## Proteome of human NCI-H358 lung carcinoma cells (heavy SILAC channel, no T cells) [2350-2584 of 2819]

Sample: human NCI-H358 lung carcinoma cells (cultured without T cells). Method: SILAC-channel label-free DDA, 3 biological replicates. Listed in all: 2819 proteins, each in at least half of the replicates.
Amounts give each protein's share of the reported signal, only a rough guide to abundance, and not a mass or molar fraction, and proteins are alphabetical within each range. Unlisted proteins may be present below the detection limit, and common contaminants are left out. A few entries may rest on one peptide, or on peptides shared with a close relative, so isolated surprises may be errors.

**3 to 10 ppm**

| gene | accession | description |
| --- | --- | --- |
| ABCF2 | Q9UG63 | ATP-binding cassette sub-family F member 2 |
| ACAA1 | P09110 | 3-ketoacyl-CoA thiolase, peroxisomal |
| ACAT2 | Q9BWD1 | Acetyl-CoA acetyltransferase, cytosolic |
| ADGRE5 | P48960 | Adhesion G protein-coupled receptor E5 |
| ADGRG1 | Q9Y653 | Adhesion G-protein coupled receptor G1 |
| AHCTF1 | Q8WYP5 | Protein ELYS |
| ALDH1A3 | P47895 | Retinaldehyde dehydrogenase 3 |
| ANKEF1 | Q9NU02 | Ankyrin repeat and EF-hand domain-containing protein 1 |
| ANXA9 | O76027 | Annexin A9 |
| AP1S1 | P61966 | AP-1 complex subunit sigma-1A |
| AP3B1 | O00203 | AP-3 complex subunit beta-1 |
| ARFGAP3 | Q9NP61 | ADP-ribosylation factor GTPase-activating protein 3 |
| ARK2N | Q96B23 | Protein ARK2N |
| ARL2BP | Q9Y2Y0 | ADP-ribosylation factor-like protein 2-binding protein |
| ATP13A1 | Q9HD20 | Endoplasmic reticulum transmembrane helix translocase |
| ATP6V1E1 | P36543 | V-type proton ATPase subunit E 1 |
| ATRX | P46100 | Transcriptional regulator ATRX |
| AUH | Q13825 | Methylglutaconyl-CoA hydratase, mitochondrial |
| BCL9L | Q86UU0 | B-cell CLL/lymphoma 9-like protein |
| BLVRA | P53004 | Biliverdin reductase A |
| BMS1 | Q14692 | Ribosome biogenesis protein BMS1 homolog |
| BPHL | Q86WA6 | Serine hydrolase BPHL |
| BRD2 | P25440 | Bromodomain-containing protein 2 |
| BRD3 | Q15059 | Bromodomain-containing protein 3 |
| BZW2 | Q9Y6E2 | eIF5-mimic protein 1 |
| C5orf22 | Q49AR2 | UPF0489 protein C5orf22 |
| C6orf132 | Q5T0Z8 | Uncharacterized protein C6orf132 |
| CASK | O14936 | Peripheral plasma membrane protein CASK |
| CBR4 | Q8N4T8 | 3-oxoacyl-[acyl-carrier-protein] reductase |
| CCDC90B | Q9GZT6 | Coiled-coil domain-containing protein 90B, mitochondrial |
| CDC26 | Q8NHZ8 | Anaphase-promoting complex subunit CDC26 |
| CDH3 | P22223 | Cadherin-3 |
| CEP131 | Q9UPN4 | Centrosomal protein of 131 kDa |
| CFAP20 | Q9Y6A4 | Cilia- and flagella-associated protein 20 |
| CFL2 | Q9Y281 | Cofilin-2 |
| CHCHD1 | Q96BP2 | Small ribosomal subunit protein mS37 |
| CHCHD2/CHCHD2P9 | Q9Y6H1 | Coiled-coil-helix-coiled-coil-helix domain-containing protein 2 |
| CKS1B | P61024 | Cyclin-dependent kinases regulatory subunit 1 |
| CLU | P10909 | Clusterin |
| CNOT3 | O75175 | CCR4-NOT transcription complex subunit 3 |
| COG3 | Q96JB2 | Conserved oligomeric Golgi complex subunit 3 |
| COIL | P38432 | Coilin |
| COMMD1 | Q8N668 | COMM domain-containing protein 1 |
| COMMD3-BMI1 | R4GMX3 | Polycomb complex protein BMI-1 |
| COX7C | P15954 | Cytochrome c oxidase subunit 7C, mitochondrial |
| CPPED1 | Q9BRF8 | Serine/threonine-protein phosphatase CPPED1 |
| CRYBG1 | Q9Y4K1 | Beta/gamma crystallin domain-containing protein 1 |
| CTDSPL2 | Q05D32 | CTD small phosphatase-like protein 2 |
| DCTN6 | O00399 | Dynactin subunit 6 |
| DCUN1D5 | Q9BTE7 | DCN1-like protein 5 |
| DDX10 | Q13206 | Probable ATP-dependent RNA helicase DDX10 |
| DDX54 | Q8TDD1 | ATP-dependent RNA helicase DDX54 |
| DEF6 | Q9H4E7 | Differentially expressed in FDCP 6 homolog |
| DHCR7 | Q9UBM7 | 7-dehydrocholesterol reductase |
| DHODH | Q02127 | Dihydroorotate dehydrogenase (quinone), mitochondrial |
| DMAP1 | Q9NPF5 | DNA methyltransferase 1-associated protein 1 |
| DNAJC17 | Q9NVM6 | DnaJ homolog subfamily C member 17 |
| DNAJC2 | Q99543 | DnaJ homolog subfamily C member 2 |
| EDC3 | Q96F86 | Enhancer of mRNA-decapping protein 3 |
| EHBP1L1 | Q8N3D4 | EH domain-binding protein 1-like protein 1 |
| ELOF1 | P60002 | Transcription elongation factor 1 homolog |
| EMC7 | Q9NPA0 | Endoplasmic reticulum membrane protein complex subunit 7 |
| EML2 | O95834 | Echinoderm microtubule-associated protein-like 2 |
| EPS15 | P42566 | Epidermal growth factor receptor substrate 15 |
| ERGIC2 | Q96RQ1 | Endoplasmic reticulum-Golgi intermediate compartment protein 2 |
| ESF1 | Q9H501 | ESF1 homolog |
| FADD | Q13158 | FAS-associated death domain protein |
| FAM114A1 | Q8IWE2 | Protein NOXP20 |
| FAM114A2 | Q9NRY5 | Protein FAM114A2 |
| FAM83H | Q6ZRV2 | Protein FAM83H |
| FBP1 | P09467 | Fructose-1,6-bisphosphatase 1 |
| FBXO22 | Q8NEZ5 | F-box only protein 22 |
| FKBP9 | O95302 | Peptidyl-prolyl cis-trans isomerase FKBP9 |
| FMNL2 | Q96PY5 | Formin-like protein 2 |
| FMR1 | Q06787 | Fragile X messenger ribonucleoprotein 1 |
| FUCA1 | P04066 | Tissue alpha-L-fucosidase |
| FXN | Q16595 | Frataxin, mitochondrial |
| GALNT10 | Q86SR1 | Polypeptide N-acetylgalactosaminyltransferase 10 |
| GINS2 | Q9Y248 | DNA replication complex GINS protein PSF2 |
| GIPC1 | O14908 | PDZ domain-containing protein GIPC1 |
| GLA | P06280 | Alpha-galactosidase A |
| GLRX | P35754 | Glutaredoxin-1 |
| GM2A | P17900 | Ganglioside GM2 activator |
| GMDS | O60547 | GDP-mannose 4,6 dehydratase |
| GNAI3 | P08754 | Guanine nucleotide-binding protein G(i) subunit alpha-3 |
| GNL3L | Q9NVN8 | Guanine nucleotide-binding protein-like 3-like protein |
| GOLGA7 | Q7Z5G4 | Golgin subfamily A member 7 |
| GON7 | Q9BXV9 | EKC/KEOPS complex subunit GON7 |
| GPATCH11 | Q8N954 | G patch domain-containing protein 11 |
| GPATCH8 | Q9UKJ3 | G patch domain-containing protein 8 |
| GPRIN1 | Q7Z2K8 | G protein-regulated inducer of neurite outgrowth 1 |
| GSPT2 | Q8IYD1 | Eukaryotic peptide chain release factor GTP-binding subunit ERF3B |
| HDHD5 | Q9BXW7 | Haloacid dehalogenase-like hydrolase domain-containing 5 |
| HEATR1 | Q9H583 | HEAT repeat-containing protein 1 |
| HEATR3 | Q7Z4Q2 | HEAT repeat-containing protein 3 |
| HIP1R | O75146 | Huntingtin-interacting protein 1-related protein |
| HMCES | Q96FZ2 | Abasic site processing protein HMCES |
| HRAS | P01112 | GTPase HRas |
| IFI35 | P80217 | Interferon-induced 35 kDa protein |
| IRGQ | Q8WZA9 | Immunity-related GTPase family Q protein |
| ISCU | Q9H1K1 | Iron-sulfur cluster assembly enzyme ISCU |
| KDF1 | Q8NAX2 | Keratinocyte differentiation factor 1 |
| KIAA0319L | Q8IZA0 | Dyslexia-associated protein KIAA0319-like protein |
| KLC2 | Q9H0B6 | Kinesin light chain 2 |
| KLC4 | Q9NSK0 | Kinesin light chain 4 |
| KNOP1 | Q1ED39 | Lysine-rich nucleolar protein 1 |
| KRI1 | Q8N9T8 | Protein KRI1 homolog |
| LAMB1 | P07942 | Laminin subunit beta-1 |
| LAMTOR2 | Q9Y2Q5 | Ragulator complex protein LAMTOR2 |
| LARP7 | Q4G0J3 | La-related protein 7 |
| LRRC1 | Q9BTT6 | Leucine-rich repeat-containing protein 1 |
| MAIP1 | Q8WWC4 | m-AAA protease-interacting protein 1, mitochondrial |
| MAN2A1 | Q16706 | Alpha-mannosidase 2 |
| MBD2 | Q9UBB5 | Methyl-CpG-binding domain protein 2 |
| MBOAT7 | Q96N66 | Membrane-bound acylglycerophosphatidylinositol O-acyltransferase MBOAT7 |
| MCRIP1 | C9JLW8 | Mapk-regulated corepressor-interacting protein 1 |
| MEAK7 | Q6P9B6 | MTOR-associated protein MEAK7 |
| MED15 | Q96RN5 | Mediator of RNA polymerase II transcription subunit 15 |
| MPDU1 | O75352 | Mannose-P-dolichol utilization defect 1 protein |
| MRGBP | Q9NV56 | MRG/MORF4L-binding protein |
| MRPL16 | Q9NX20 | Large ribosomal subunit protein uL16m |
| MRPL37 | Q9BZE1 | Large ribosomal subunit protein mL37 |
| MRPL39 | Q9NYK5 | Large ribosomal subunit protein mL39 |
| MRPS21 | P82921 | Small ribosomal subunit protein bS21m |
| MT-ATP8 | P03928 | ATP synthase F(0) complex subunit 8 |
| MTFR1 | Q15390 | Mitochondrial fission regulator 1 |
| MYEF2 | Q9P2K5 | Myelin expression factor 2 |
| MYO1C | O00159 | Unconventional myosin-Ic |
| NCBP2 | P52298 | Nuclear cap-binding protein subunit 2 |
| NDUFB9 | Q9Y6M9 | NADH dehydrogenase [ubiquinone] 1 beta subcomplex subunit 9 |
| NDUFS4 | O43181 | NADH dehydrogenase [ubiquinone] iron-sulfur protein 4, mitochondrial |
| NECTIN2 | Q92692 | Nectin-2 |
| NFKB1 | P19838 | Nuclear factor NF-kappa-B p105 subunit |
| NIFK | Q9BYG3 | MKI67 FHA domain-interacting nucleolar phosphoprotein |
| NSUN5 | Q96P11 | 28S rRNA (cytosine-C(5))-methyltransferase |
| NT5C3A | Q9H0P0 | Cytosolic 5'-nucleotidase 3A |
| NUBP1 | P53384 | Cytosolic Fe-S cluster assembly factor NUBP1 |
| NUCKS1 | Q9H1E3 | Nuclear ubiquitous casein and cyclin-dependent kinase substrate 1 |
| NUP107 | P57740 | Nuclear pore complex protein Nup107 |
| NXF1 | Q9UBU9 | Nuclear RNA export factor 1 |
| OS9 | Q13438 | Protein OS-9 |
| PALLD | Q8WX93 | Palladin |
| PAPOLA | P51003 | Poly(A) polymerase alpha |
| PCCB | P05166 | Propionyl-CoA carboxylase beta chain, mitochondrial |
| PDIA5 | Q14554 | Protein disulfide-isomerase A5 |
| PDZD11 | Q5EBL8 | PDZ domain-containing protein 11 |
| PES1 | O00541 | Pescadillo homolog |
| PEX19 | P40855 | Peroxisomal biogenesis factor 19 |
| PGM5 | Q15124 | Phosphoglucomutase-like protein 5 |
| PI4K2A | Q9BTU6 | Phosphatidylinositol 4-kinase type 2-alpha |
| PLAUR | Q03405 | Urokinase plasminogen activator surface receptor |
| PLIN2 | Q99541 | Perilipin-2 |
| PLRG1 | O43660 | Pleiotropic regulator 1 |
| POFUT1 | Q9H488 | GDP-fucose protein O-fucosyltransferase 1 |
| POLA2 | Q14181 | DNA polymerase alpha subunit B |
| POLR1H | Q9P1U0 | DNA-directed RNA polymerase I subunit RPA12 |
| POU2F1 | P14859 | POU domain, class 2, transcription factor 1 |
| PPIC | P45877 | Peptidyl-prolyl cis-trans isomerase C |
| PPIG | Q13427 | Peptidyl-prolyl cis-trans isomerase G |
| PPTC7 | Q8NI37 | Protein phosphatase PTC7 homolog |
| PRCP | P42785 | Lysosomal Pro-X carboxypeptidase |
| PREB | Q9HCU5 | Guanine nucleotide-exchange factor SEC12 |
| PRNP | P04156 | Major prion protein |
| PRPSAP2 | O60256 | Phosphoribosyl pyrophosphate synthase-associated protein 2 |
| PSMB8 | P28062 | Proteasome subunit beta type-8 |
| PTPRJ | Q12913 | Receptor-type tyrosine-protein phosphatase eta |
| QSOX2 | Q6ZRP7 | Sulfhydryl oxidase 2 |
| RAB3GAP1 | Q15042 | Rab3 GTPase-activating protein catalytic subunit |
| RAB5A | P20339 | Ras-related protein Rab-5A |
| RACGAP1 | Q9H0H5 | Rac GTPase-activating protein 1 |
| RAP2C | Q9Y3L5 | Ras-related protein Rap-2c |
| RB1 | P06400 | Retinoblastoma-associated protein |
| RBM47 | A0AV96 | RNA-binding protein 47 |
| RCL1 | Q9Y2P8 | RNA 3'-terminal phosphate cyclase-like protein |
| RFC5 | P40937 | Replication factor C subunit 5 |
| RFX5 | P48382 | DNA-binding protein RFX5 |
| RHEB | Q15382 | GTP-binding protein Rheb |
| RNASEH2C | Q8TDP1 | Ribonuclease H2 subunit C |
| RPA3 | P35244 | Replication protein A 14 kDa subunit |
| RRP12 | Q5JTH9 | RRP12-like protein |
| RRP7A | Q9Y3A4 | Ribosomal RNA-processing protein 7 homolog A |
| RRP8 | O43159 | Ribosomal RNA-processing protein 8 |
| RSF1 | Q96T23 | Remodeling and spacing factor 1 |
| SCAF11 | Q99590 | Protein SCAF11 |
| SCLY | Q96I15 | Selenocysteine lyase |
| SEC61G | P60059 | Protein transport protein Sec61 subunit gamma |
| SEC63 | Q9UGP8 | Translocation protein SEC63 homolog |
| SLC16A7 | O60669 | Monocarboxylate transporter 2 |
| SLC44A1 | Q8WWI5 | Choline transporter-like protein 1 |
| SMARCD2 | Q92925 | SWI/SNF-related matrix-associated actin-dependent regulator of chromatin subfamily D member 2 |
| SMC2 | O95347 | Structural maintenance of chromosomes protein 2 |
| SNAPIN | O95295 | SNARE-associated protein Snapin |
| SNTB1 | Q13884 | Beta-1-syntrophin |
| SOAT1 | P35610 | Sterol O-acyltransferase 1 |
| SORD | Q00796 | Sorbitol dehydrogenase |
| SP1 | P08047 | Transcription factor Sp1 |
| SPPL2A | Q8TCT8 | Signal peptide peptidase-like 2A |
| SRXN1 | Q9BYN0 | Sulfiredoxin-1 |
| STEAP3 | Q658P3 | Metalloreductase STEAP3 |
| STT3B | Q8TCJ2 | Dolichyl-diphosphooligosaccharide--protein glycosyltransferase subunit STT3B |
| STX17 | P56962 | Syntaxin-17 |
| SULT1A4/SULT1A3 | P0DMN0 | Sulfotransferase 1A4 |
| SURF4 | O15260 | Surfeit locus protein 4 |
| TAP1 | Q03518 | Antigen peptide transporter 1 |
| TAP2 | Q03519 | Antigen peptide transporter 2 |
| TFIP11 | Q9UBB9 | Tuftelin-interacting protein 11 |
| TK1 | P04183 | Thymidine kinase, cytosolic |
| TLN2 | Q9Y4G6 | Talin-2 |
| TMEM126A | Q9H061 | Transmembrane protein 126A |
| TMEM256 | Q8N2U0 | Transmembrane protein 256 |
| TMEM258 | P61165 | Dolichyl-diphosphooligosaccharide--protein glycosyltransferase subunit TMEM258 |
| TMF1 | P82094 | TATA element modulatory factor |
| TNFAIP2 | Q03169 | Tumor necrosis factor alpha-induced protein 2 |
| TNPO3 | Q9Y5L0 | Transportin-3 |
| TPD52L1 | Q16890 | Tumor protein D53 |
| TXNRD2 | Q9NNW7 | Thioredoxin reductase 2, mitochondrial |
| UBE2O | Q9C0C9 | (E3-independent) E2 ubiquitin-conjugating enzyme |
| UBE2S | Q16763 | Ubiquitin-conjugating enzyme E2 S |
| UBE2Z | Q9H832 | Ubiquitin-conjugating enzyme E2 Z |
| UBR5 | O95071 | E3 ubiquitin-protein ligase UBR5 |
| UBXN4 | Q92575 | UBX domain-containing protein 4 |
| UCK2 | Q9BZX2 | Uridine-cytidine kinase 2 |
| UHRF1 | Q96T88 | E3 ubiquitin-protein ligase UHRF1 |
| UIMC1 | Q96RL1 | BRCA1-A complex subunit RAP80 |
| UTP15 | Q8TED0 | U3 small nucleolar RNA-associated protein 15 homolog |
| VPS45 | Q9NRW7 | Vacuolar protein sorting-associated protein 45 |
| VTA1 | Q9NP79 | Vacuolar protein sorting-associated protein VTA1 homolog |
| VTI1B | Q9UEU0 | Vesicle transport through interaction with t-SNAREs homolog 1B |
| WASF2 | Q9Y6W5 | Actin-binding protein WASF2 |
| WDR75 | Q8IWA0 | WD repeat-containing protein 75 |
| YARS2 | Q9Y2Z4 | Tyrosine--tRNA ligase, mitochondrial |
| YES1 | P07947 | Tyrosine-protein kinase Yes |
| YIPF4 | Q9BSR8 | Protein YIPF4 |
| YY1 | P25490 | Transcriptional repressor protein YY1 |
| ZFPL1 | O95159 | Zinc finger protein-like 1 |